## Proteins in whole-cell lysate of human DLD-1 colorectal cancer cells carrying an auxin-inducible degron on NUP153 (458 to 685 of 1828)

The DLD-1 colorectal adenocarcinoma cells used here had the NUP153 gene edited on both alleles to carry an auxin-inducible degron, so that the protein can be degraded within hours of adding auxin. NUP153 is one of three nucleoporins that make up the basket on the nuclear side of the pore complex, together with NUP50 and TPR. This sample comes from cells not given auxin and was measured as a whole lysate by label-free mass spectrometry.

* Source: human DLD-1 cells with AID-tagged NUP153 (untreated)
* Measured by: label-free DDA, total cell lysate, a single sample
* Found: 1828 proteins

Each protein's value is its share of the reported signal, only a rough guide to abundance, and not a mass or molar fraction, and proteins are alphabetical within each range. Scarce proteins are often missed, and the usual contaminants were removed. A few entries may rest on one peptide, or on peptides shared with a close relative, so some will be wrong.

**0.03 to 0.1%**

| gene | accession | name |
| --- | --- | --- |
| ACIN1 | Q9UKV3 | Apoptotic chromatin condensation inducer in the nucleus |
| ACTN1 | P12814 | Alpha-actinin-1 |
| AIFM1 | O95831 | Apoptosis-inducing factor 1, mitochondrial |
| ALDH7A1 | P49419 | Alpha-aminoadipic semialdehyde dehydrogenase |
| ARCN1 | P48444 | Coatomer subunit delta |
| ARPC3 | O15145 | Actin-related protein 2/3 complex subunit 3 |
| ATP6V1A | P38606 | V-type proton ATPase catalytic subunit A |
| BCLAF1 | Q9NYF8 | Bcl-2-associated transcription factor 1 |
| BUB3 | O43684 | Mitotic checkpoint protein BUB3 |
| CAPRIN1 | Q14444 | Caprin-1 |
| CAST | ENSG00000153113 | Calpastatin |
| CDH1 | P12830 | Cadherin-1 |
| CLIC4 | Q9Y696 | Chloride intracellular channel protein 4 |
| CLTA | P09496 | Clathrin light chain A |
| CNBP | P62633 | CCHC-type zinc finger nucleic acid binding protein |
| CNN2 | Q99439 | Calponin-2 |
| COPB1 | P53618 | Coatomer subunit beta |
| CORO1B | Q9BR76 | Coronin-1B |
| DCTN2 | Q13561 | Dynactin subunit 2 |
| DDX46 | Q7L014 | Probable ATP-dependent RNA helicase DDX46 |
| DKC1 | O60832 | H/ACA ribonucleoprotein complex subunit DKC1 |
| DLD | P09622 | Dihydrolipoyl dehydrogenase, mitochondrial |
| DLST | P36957 | Dihydrolipoyllysine-residue succinyltransferase component of 2-oxoglutarate dehydrogenase complex, mitochondrial |
| DNAJB1 | P25685 | DnaJ homolog subfamily B member 1 |
| DYNC1I2 | Q13409 | Cytoplasmic dynein 1 intermediate chain 2 |
| EIF2A | Q9BY44 | Eukaryotic translation initiation factor 2A |
| EIF3D | O15371 | Eukaryotic translation initiation factor 3 subunit D |
| EIF4G1 | Q04637 | Eukaryotic translation initiation factor 4 gamma 1 |
| ETF1 | P62495 | Eukaryotic peptide chain release factor subunit 1 |
| FARSA | Q9Y285 | Phenylalanine--tRNA ligase alpha subunit |
| FUBP1 | Q96AE4 | Far upstream element-binding protein 1 |
| FUBP3 | Q96I24 | Far upstream element-binding protein 3 |
| GNB1 | P62873 | Guanine nucleotide-binding protein G(I)/G(S)/G(T) subunit beta-1 |
| GNB2 | P62879 | Guanine nucleotide-binding protein G(I)/G(S)/G(T) subunit beta-2 |
| GSPT1 | P15170 | Eukaryotic peptide chain release factor GTP-binding subunit ERF3A |
| H1-2 | P16403 | Histone H1.2 |
| HADHB | P55084 | Trifunctional enzyme subunit beta, mitochondrial |
| HMGA1 | P17096 | High mobility group protein HMG-I/HMG-Y |
| HMGB3 | O15347 | High mobility group protein B3 |
| INF2 | Q27J81 | Inverted formin-2 |
| ITGA6 | P23229 | Integrin alpha-6 |
| KIF5B | P33176 | Kinesin-1 heavy chain |
| KTN1 | Q86UP2 | Kinectin |
| MISP | Q8IVT2 | Mitotic interactor and substrate of PLK1 |
| MYO1B | O43795 | Unconventional myosin-Ib |
| MYO6 | Q9UM54 | Unconventional myosin-VI |
| NHERF1 | O14745 | Na(+)/H(+) exchange regulatory cofactor NHE-RF1 |
| NIBAN2 | Q96TA1 | Protein Niban 2 |
| NOP58 | Q9Y2X3 | Nucleolar protein 58 |
| NSUN2 | Q08J23 | RNA cytosine C(5)-methyltransferase NSUN2 |
| PABPC4 | Q13310 | Polyadenylate-binding protein 4 |
| PFKP | Q01813 | ATP-dependent 6-phosphofructokinase, platelet type |
| PKP2 | Q99959 | Plakophilin-2 |
| PLS3 | P13797 | Plastin-3 |
| PPID | Q08752 | Peptidyl-prolyl cis-trans isomerase D |
| PPP1CB | P62140 | Serine/threonine-protein phosphatase PP1-beta catalytic subunit |
| PRMT1 | Q99873 | Protein arginine N-methyltransferase 1 |
| PSMA7 | O14818 | Proteasome subunit alpha type-7 |
| PSMC1 | P62191 | 26S proteasome regulatory subunit 4 |
| PSMD14 | O00487 | 26S proteasome non-ATPase regulatory subunit 14 |
| PSMD4 | P55036 | 26S proteasome non-ATPase regulatory subunit 4 |
| PSPC1 | Q8WXF1 | Paraspeckle component 1 |
| RALY | Q9UKM9 | RNA-binding protein Raly |
| RBBP4 | Q09028 | Histone-binding protein RBBP4 |
| RPA1 | P27694 | Replication protein A 70 kDa DNA-binding subunit |
| RPL21 | P46778 | Large ribosomal subunit protein eL21 |
| RPS23 | P62266 | Small ribosomal subunit protein uS12 |
| RPS27A | P62979 | Ubiquitin-ribosomal protein eS31 fusion protein |
| RPS28 | P62857 | Small ribosomal subunit protein eS28 |
| RTRAF | Q9Y224 | RNA transcription, translation and transport factor protein |
| SARNP | P82979 | SAP domain-containing ribonucleoprotein |
| SEPTIN7 | Q16181 | Septin-7 |
| SF3A3 | Q12874 | Splicing factor 3A subunit 3 |
| SKP1 | P63208 | S-phase kinase-associated protein 1 |
| SLC1A5 | Q15758 | Neutral amino acid transporter B(0) |
| SLC25A6 | P12236 | ADP/ATP translocase 3 |
| SMC1A | Q14683 | Structural maintenance of chromosomes protein 1A |
| SMC2 | O95347 | Structural maintenance of chromosomes protein 2 |
| SMC3 | Q9UQE7 | Structural maintenance of chromosomes protein 3 |
| SMC4 | Q9NTJ3 | Structural maintenance of chromosomes protein 4 |
| SNRPD3 | P62318 | Small nuclear ribonucleoprotein Sm D3 |
| SNRPF | P62306 | Small nuclear ribonucleoprotein F |
| SRP14 | P37108 | Signal recognition particle 14 kDa protein |
| SRSF6 | Q13247 | Serine/arginine-rich splicing factor 6 |
| SRSF9 | Q13242 | Serine/arginine-rich splicing factor 9 |
| SSR4 | P51571 | Translocon-associated protein subunit delta |
| STAT1 | P42224 | Signal transducer and activator of transcription 1-alpha/beta |
| STRAP | Q9Y3F4 | Serine-threonine kinase receptor-associated protein |
| TMEM43 | Q9BTV4 | Transmembrane protein 43 |
| TOP1 | P11387 | DNA topoisomerase 1 |
| TUBA1C | Q9BQE3 | Tubulin alpha-1C chain |
| TXNL1 | O43396 | Thioredoxin-like protein 1 |
| UBE2I | P63279 | SUMO-conjugating enzyme UBC9 |
| XRN2 | Q9H0D6 | 5'-3' exoribonuclease 2 |

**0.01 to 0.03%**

| symbol | protein id | protein name |
| --- | --- | --- |
| ABCF1 | Q8NE71 | ATP-binding cassette sub-family F member 1 |
| ACADVL | P49748 | Very long-chain specific acyl-CoA dehydrogenase, mitochondrial |
| ACTL6A | O96019 | Actin-like protein 6A |
| ADD1 | P35611 | Alpha-adducin |
| ADD3 | Q9UEY8 | Gamma-adducin |
| ADRM1 | Q16186 | Proteasomal ubiquitin receptor ADRM1 |
| AFG3L2 | Q9Y4W6 | Mitochondrial inner membrane m-AAA protease component AFG3L2 |
| AP2M1 | Q96CW1 | AP-2 complex subunit mu |
| API5 | Q9BZZ5 | Apoptosis inhibitor 5 |
| ARF4 | P18085 | ADP-ribosylation factor 4 |
| ARPC2 | O15144 | Actin-related protein 2/3 complex subunit 2 |
| ARPC4 | P59998 | Actin-related protein 2/3 complex subunit 4 |
| ATP5F1D | P30049 | ATP synthase F(1) complex subunit delta, mitochondrial |
| ATP6V1B2 | P21281 | V-type proton ATPase subunit B, brain isoform |
| ATXN2L | Q8WWM7 | Ataxin-2-like protein |
| BAG2 | O95816 | BAG family molecular chaperone regulator 2 |
| BAG6 | P46379 | Large proline-rich protein BAG6 |
| BLVRB | P30043 | Flavin reductase (NADPH) |
| CBX5 | P45973 | Chromobox protein homolog 5 |
| CCDC47 | Q96A33 | PAT complex subunit CCDC47 |
| CGN | Q9P2M7 | Cingulin |
| CHCHD3 | Q9NX63 | MICOS complex subunit MIC19 |
| CIRBP | Q14011 | Cold-inducible RNA-binding protein |
| CNN3 | Q15417 | Calponin-3 |
| COLGALT1 | Q8NBJ5 | Procollagen galactosyltransferase 1 |
| COPB2 | P35606 | Coatomer subunit beta' |
| COPG1 | Q9Y678 | Coatomer subunit gamma-1 |
| CSDE1 | O75534 | Cold shock domain-containing protein E1 |
| CYB5R3 | P00387 | NADH-cytochrome b5 reductase 3 |
| DDX3X | O00571 | ATP-dependent RNA helicase DDX3X |
| DDX42 | Q86XP3 | ATP-dependent RNA helicase DDX42 |
| DECR1 | Q16698 | 2,4-dienoyl-CoA reductase [(3E)-enoyl-CoA-producing], mitochondrial |
| DIAPH1 | O60610 | Protein diaphanous homolog 1 |
| DNAJA1 | P31689 | DnaJ homolog subfamily A member 1 |
| DNAJC8 | O75937 | DnaJ homolog subfamily C member 8 |
| DNM1L | O00429 | Dynamin-1-like protein |
| DRG1 | Q9Y295 | Developmentally-regulated GTP-binding protein 1 |
| EEA1 | Q15075 | Early endosome antigen 1 |
| EEF1E1 | O43324 | Eukaryotic translation elongation factor 1 epsilon-1 |
| EIF2AK2 | P19525 | Interferon-induced, double-stranded RNA-activated protein kinase |
| EIF3G | O75821 | Eukaryotic translation initiation factor 3 subunit G |
| EIF3J | O75822 | Eukaryotic translation initiation factor 3 subunit J |
| EIF4G2 | P78344 | Eukaryotic translation initiation factor 4 gamma 2 |
| EIF4H | Q15056 | Eukaryotic translation initiation factor 4H |
| ELOB | Q15370 | Elongin-B |
| ELOC | Q15369 | Elongin-C |
| EMD | P50402 | Emerin |
| FEN1 | P39748 | Flap endonuclease 1 |
| FSCN1 | Q16658 | Fascin |
| G3BP2 | Q9UN86 | Ras GTPase-activating protein-binding protein 2 |
| GNAI3 | P08754 | Guanine nucleotide-binding protein G(i) subunit alpha-3 |
| GSN | P06396 | Gelsolin |
| HCFC1 | P51610 | Host cell factor 1 |
| HEXB | P07686 | Beta-hexosaminidase subunit beta |
| HNRNPH2 | P55795 | Heterogeneous nuclear ribonucleoprotein H2 |
| HNRNPR | O43390 | Heterogeneous nuclear ribonucleoprotein R |
| HSDL2 | Q6YN16 | Hydroxysteroid dehydrogenase-like protein 2 |
| ILK | Q13418 | Scaffold protein ILK |
| IPO4 | Q8TEX9 | Importin-4 |
| IQGAP1 | P46940 | Ras GTPase-activating-like protein IQGAP1 |
| LARS1 | Q9P2J5 | Leucine--tRNA ligase, cytoplasmic |
| LBR | Q14739 | Delta(14)-sterol reductase LBR |
| LRRC47 | Q8N1G4 | Leucine-rich repeat-containing protein 47 |
| LUC7L2 | Q9Y383 | Putative RNA-binding protein Luc7-like 2 |
| ME2 | P23368 | NAD-dependent malic enzyme, mitochondrial |
| METAP1 | P53582 | Methionine aminopeptidase 1 |
| MOGS | Q13724 | Mannosyl-oligosaccharide glucosidase |
| MTHFD1L | Q6UB35 | Monofunctional C1-tetrahydrofolate synthase, mitochondrial |
| MTREX | P42285 | Exosome RNA helicase MTR4 |
| MYBBP1A | Q9BQG0 | Myb-binding protein 1A |
| NCAPD2 | Q15021 | Condensin complex subunit 1 |
| NDUFS1 | P28331 | NADH-ubiquinone oxidoreductase 75 kDa subunit, mitochondrial |
| NEDD8 | Q15843 | Ubiquitin-like protein NEDD8 |
| NOP56 | O00567 | Nucleolar protein 56 |
| NPM3 | O75607 | Nucleoplasmin-3 |
| NSF | P46459 | Vesicle-fusing ATPase |
| NSFL1C | Q9UNZ2 | NSFL1 cofactor p47 |
| NT5E | P21589 | 5'-nucleotidase |
| NUDT21 | O43809 | Cleavage and polyadenylation specificity factor subunit 5 |
| NUP50 | Q9UKX7 | Nuclear pore complex protein Nup50 |
| NUP93 | Q8N1F7 | Nuclear pore complex protein Nup93 |
| OGDH | Q02218 | 2-oxoglutarate dehydrogenase complex component E1 |
| PABPC1 | P11940 | Polyadenylate-binding protein 1 |
| PABPN1 | Q86U42 | Polyadenylate-binding protein 2 |
| PDAP1 | Q13442 | 28 kDa heat- and acid-stable phosphoprotein |
| PDHB | P11177 | Pyruvate dehydrogenase E1 component subunit beta, mitochondrial |
| PDLIM5 | Q96HC4 | PDZ and LIM domain protein 5 |
| PGAM5 | Q96HS1 | Serine/threonine-protein phosphatase PGAM5, mitochondrial |
| POLR2B | P30876 | DNA-directed RNA polymerase II subunit RPB2 |
| PPP2R2A | P63151 | Serine/threonine-protein phosphatase 2A 55 kDa regulatory subunit B alpha isoform |
| PRPF40A | O75400 | Pre-mRNA-processing factor 40 homolog A |
| RAE1 | P78406 | mRNA export factor RAE1 |
| RANBP2 | P49792 | E3 SUMO-protein ligase RanBP2 |
| RBM25 | P49756 | RNA-binding protein 25 |
| RBM39 | Q14498 | RNA-binding protein 39 |
| RBM8A | Q9Y5S9 | RNA-binding protein 8A |
| RBMX | P38159 | RNA-binding motif protein, X chromosome |
| RCC1 | P18754 | Regulator of chromosome condensation |
| RHOA | P61586 | Transforming protein RhoA |
| RPL35A | P18077 | Large ribosomal subunit protein eL33 |
| RPS27 | P42677 | Small ribosomal subunit protein eS27 |
| SAP18 | O00422 | Histone deacetylase complex subunit SAP18 |
| SART3 | Q15020 | Spliceosome associated factor 3, U4/U6 recycling protein |
| SEC23B | Q15437 | Protein transport protein Sec23B |
| SEPTIN11 | Q9NVA2 | Septin-11 |
| SERBP1 | Q8NC51 | SERPINE1 mRNA-binding protein 1 |
| SGPL1 | O95470 | Sphingosine-1-phosphate lyase 1 |
| SLC7A5 | Q01650 | Large neutral amino acids transporter small subunit 1 |
| SMCHD1 | A6NHR9 | Structural maintenance of chromosomes flexible hinge domain-containing protein 1 |
| SMU1 | Q2TAY7 | WD40 repeat-containing protein SMU1 |
| SNRNP40 | Q96DI7 | U5 small nuclear ribonucleoprotein 40 kDa protein |
| SNRPE | P62304 | Small nuclear ribonucleoprotein E |
| SQSTM1 | Q13501 | Sequestosome-1 |
| SRPRA | P08240 | Signal recognition particle receptor subunit alpha |
| SRPRB | Q9Y5M8 | Signal recognition particle receptor subunit beta |
| SRSF10 | O75494 | Serine/arginine-rich splicing factor 10 |
| SRSF5 | Q13243 | Serine/arginine-rich splicing factor 5 |
| STT3A | P46977 | Dolichyl-diphosphooligosaccharide--protein glycosyltransferase subunit STT3A |
| STUB1 | Q9UNE7 | E3 ubiquitin-protein ligase CHIP |
| SUMO2 | P61956 | Small ubiquitin-related modifier 2 |
| TAF15 | Q92804 | TATA-binding protein-associated factor 2N |
| TECR | Q9NZ01 | Very-long-chain enoyl-CoA reductase |
| TJP1 | Q07157 | Tight junction protein 1 |
| TMOD3 | Q9NYL9 | Tropomodulin-3 |
| TOP2A | P11388 | DNA topoisomerase 2-alpha |
| TRA2A | Q13595 | Transformer-2 protein homolog alpha |
| TRIM25 | Q14258 | E3 ubiquitin/ISG15 ligase TRIM25 |
| TUBA4A | P68366 | Tubulin alpha-4A chain |
| TUBB6 | Q9BUF5 | Tubulin beta-6 chain |
| TWF1 | Q12792 | Twinfilin-1 |
| U2SURP | O15042 | U2 snRNP-associated SURP motif-containing protein |
| UBR4 | Q5T4S7 | E3 ubiquitin-protein ligase UBR4 |
| USP7 | Q93009 | Ubiquitin carboxyl-terminal hydrolase 7 |
| VAPB | O95292 | Vesicle-associated membrane protein-associated protein B/C |